# Mus musculus Gins1 – DNA replication complex GINS protein PSF1 [Q9CZ15]

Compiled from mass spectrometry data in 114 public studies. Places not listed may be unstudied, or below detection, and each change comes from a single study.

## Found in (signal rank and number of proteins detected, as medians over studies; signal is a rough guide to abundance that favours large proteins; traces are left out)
* E0771 cells	no. 1600 of 6000 (1 study)
* CGR8 cells	no. 1900 of 6000 (1 study)
* pluripotent stem cells	no. 2400 of 7000 (1 study)
* reticulocytes	no. 1500 of 2700 (1 study)
* CD4+ T cells	no. 2400 of 6100 (3 studies, 2100 to 3200)
* retinal progenitor cells	no. 2200 of 4700 (1 study)
* pre-B cells	no. 1900 of 3100 (1 study)
* MEF cells	no. 2500 of 5100 (1 study)
* Hepa 1-6 cells	no. 2900 of 6100 (2 studies, 1300 to 4400)
* head	no. 2800 of 5800 (1 study)
* embryonic stem cells	no. 2700 of 5300 (20 studies, middle half 2400 to 3100)
* posterior presomitic mesoderm	no. 3300 of 7400 (1 study)
* embryo head	no. 3400 of 7400 (1 study)
* γδT17 cells	no. 3100 of 6100 (1 study)
* somites	no. 3500 of 7500 (1 study)
* spermatocytes	no. 3400 of 7000 (1 study)
* spleen	no. 3600 of 7800 (6 studies, 2300 to 5300)
* J774A.1 cells	no. 3200 of 5900 (1 study)
* spermatogonia	no. 3200 of 5900 (2 studies, 2300 to 4000)
* CD8+ T cells	no. 3500 of 6800 (8 studies, middle half 2900 to 3800)
* RAW264.7 cells	no. 3200 of 5700 (2 studies)
* anterior presomitic mesoderm	no. 3700 of 7500 (1 study)
* immortalized bone marrow-derived macrophages	no. 3400 of 6300 (1 study)
* BMA3.1A7 cells	no. 3200 of 5500 (1 study)
* blood progenitor cells	no. 3900 of 8300 (1 study)
* thymus	no. 3800 of 7900 (2 studies, 3300 to 4400)
* bone marrow	no. 3800 of 7600 (2 studies, 2700 to 4900)
* cytotoxic T cells	no. 3600 of 6700 (4 studies, 3400 to 4300)
* gastruloids	no. 3100 of 5000 (1 study)
* MII oocytes	no. 3200 of 5200 (2 studies, 3200 to 3300)
* CLU177 cells	no. 2900 of 4100 (1 study)
* bone marrow-derived macrophages	no. 4000 of 7800 (3 studies, 3400 to 5200)
* Neuro-2a cells	no. 3900 of 7200 (2 studies, 3700 to 4100)
* MutuDC cells	no. 3700 of 6400 (1 study)
* lymph node T cells	no. 3800 of 7000 (1 study)
* BV-2 cells	no. 3600 of 6200 (3 studies, 1000 to 4000)
* Th2 cells	no. 3900 of 7200 (2 studies, 3200 to 4600)
* embryo	no. 3500 of 5700 (1 study)
* hepatoma cells	no. 4300 of 8600 (1 study)
* round spermatids	no. 3900 of 7000 (1 study)
* NIH-3T3 cells	no. 4000 of 6800 (2 studies, 3500 to 4400)
* embryonic fibroblasts	no. 4100 of 6900 (9 studies, middle half 3100 to 4300)
* Ba/F3 cells	no. 3700 of 5700 (1 study)
* AML cells	no. 3900 of 5600 (1 study)
* T cells	no. 4400 of 6800 (2 studies, 4300 to 4400)
* neuroblastoma tumor	no. 4900 of 8200 (2 studies, 4300 to 5400)
* ML-1 cells	no. 4500 of 7000 (1 study)
* colon epithelial cells	no. 4200 of 6200 (2 studies, 3300 to 5200)
* testis	no. 5200 of 9500 (2 studies, 5000 to 5400)
* mast cells	no. 4400 of 6600 (1 study)
* B16-F10 cells	no. 4600 of 7400 (1 study)
* ovary	no. 4800 of 7900 (1 study)
* forearm bone	no. 4400 of 6400 (1 study)
* IMG microglial cells	no. 5000 of 8100 (1 study)
* B cells	no. 4900 of 7500 (1 study)

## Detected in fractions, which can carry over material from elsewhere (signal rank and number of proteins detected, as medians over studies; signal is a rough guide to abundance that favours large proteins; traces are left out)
* bone marrow, cytoplasm	no. 1100 of 8000 (1 study)

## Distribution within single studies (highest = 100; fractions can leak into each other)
* fractions of neural stem cells: cytosol 100, whole 42, nucleus 23

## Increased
* LPS + IL-4 stimulation vs naive [primary B cells from mouse lymph nodes, activated in culture]: quantified only in LPS + IL-4 (n=3)
* activated vs naive [primary B cells from mouse lymph nodes]: quantified only in Activated control (n=3)
* LPS and IL-4 (24 h) vs naive [CD19+ B cells sorted from lymph nodes of adult C57BL/6 mice]: quantified only in LPS + IL-4 (n=3)
* anti-CD40 (40 h) vs naive [B cells purified from lymph nodes of adult C57BL/6 mice]: quantified only in CD40 (n=3)
* anti-CD40 + IL-4 (40 h) vs naive [B cells purified from lymph nodes of adult C57BL/6 mice]: quantified only in CD40 + IL-4 (n=3)
* anti-IgM (40 h) vs naive [B cells purified from lymph nodes of adult C57BL/6 mice]: quantified only in IgM (n=3)
* anti-IgM + anti-CD40 (40 h) vs naive [B cells purified from lymph nodes of adult C57BL/6 mice]: quantified only in IgM + CD40 (n=3); this study has 2 more such comparisons
* CD3/CD28 stimulation for 48 h vs not stimulated, Foxk1 knockout [CD8+ T cells from wild-type mice]: 17-fold (n=4)
* Clpp knockout vs control, both with non-targeting siRNA [immortalized mouse embryonic fibroblasts]: quantified only in CLPP KO (n=3)
* LPS (6 h) vs untreated, in MARCKS knockout cells [immortalized mouse macrophages with CRISPR MARCKS knockout]: 3-fold (n=3)

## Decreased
* Eif4a1 knockout vs wild type [splenic B cells from Cd23-cre mice activated for 24 h on CD40L-expressing feeder cells with IL-4]: 3.1-fold (n=3)
* rapamycin vs no rapamycin, both with anti-IgM + anti-CD40 + IL-4 [primary B cells from mouse lymph nodes, activated in culture]: 5.2-fold (n=3)
* TLR9 ligand added vs none, in wild-type B cells stimulated with anti-IgM and anti-CD40 [splenic CD23+ B cells from mice, purified and stimulated in vitro]: 1.4-fold (n=4)
* TLR9 ligand added vs none, in Rock1 knockout B cells stimulated with anti-IgM and anti-CD40 [splenic CD23+ B cells from mice, purified and stimulated in vitro]: 1.5-fold (n=4)
* Compound 27 Elovl1 inhibitor (5 days) vs vehicle [cytoplasmic fraction of bone marrow cells from INR leukemic mice co-cultured with bone marrow endothelial cells]: 1.5-fold (n=3)
* CYLD-deficient vs wild-type, day 3 of reprogramming [mouse embryonic fibroblasts and early iPSC colonies during reprogramming with Yamanaka factors]: 1.7-fold (n=3)
* Lonp1 siRNA knockdown vs non-targeting siRNA, both in Clpp knockout cells [immortalized mouse embryonic fibroblasts]: quantified only in CLPP KO (n=3)
* Ctu1 knockout vs control, both with 50 nM rapamycin [mouse EPP2 pancreatic cancer cells with doxycycline-induced Cas9]: 1.6-fold (n=5)
* Elp3 knockout vs control, both with 50 nM rapamycin [mouse EPP2 pancreatic cancer cells with doxycycline-induced Cas9]: 1.7-fold (n=5)
* 50 nM rapamycin (40 h) vs DMSO in Ctu1 knockout cells [mouse EPP2 pancreatic cancer cells with doxycycline-induced Cas9]: 1.5-fold (n=5)
* osmotic stress (sucrose 450 mosm/L, 24 h) vs control medium, both mock transfected [mouse embryonic fibroblast (MEF) cells]: 1.8-fold (n=5)
* osmotic stress (sucrose 450 mosm/L, 24 h) vs control medium, both Bpgm knockdown [mouse embryonic fibroblast (MEF) cells]: 2-fold (n=5)
* E15.5 vs E14 [neocortex lysate of CD-1 mice]: 2-fold (n=3)
* Ube2h conditional knockout (Vav1-Cre) vs wild type [sorted blood reticulocytes of mice]: 1.4-fold (n=3)
* 4 weeks vs 1 week of age [spleen of C57BL/6J mice]: 2-fold (n=10)
* 8 weeks vs 4 weeks of age [spleen of C57BL/6J mice]: 2.2-fold (n=10)

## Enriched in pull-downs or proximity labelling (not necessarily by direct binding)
* 10 µM sterculic acid vs vehicle, no LPS [streptavidin pull-downs of biotin-tetrazine clicked proteins from mouse DC2.4 dendritic cells]: 2.4-fold (n=3)

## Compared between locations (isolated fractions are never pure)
* nucleus vs whole cell input [mouse neural stem cells]: 1.8-fold lower (n=4)
* nucleus vs cytosol [mouse neural stem cells]: 4.4-fold lower (n=4)